DNAJA3 – DnaJ heat shock protein family (Hsp40) member A3 in Chlorocebus sabaeus

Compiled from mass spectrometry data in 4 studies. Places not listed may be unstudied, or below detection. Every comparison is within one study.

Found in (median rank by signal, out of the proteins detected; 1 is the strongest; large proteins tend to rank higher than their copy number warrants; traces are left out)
COS-7 cells	rank 1400 of 7900 (1 study)
Vero E6 cells	rank 1500 of 6100 (1 study)
Vero E6 cells (Chlorocebus sabaeus with Severe acute respiratory syndrome coronavirus 2)	rank 1500 of 4400 (3 studies, 1100 to 2100)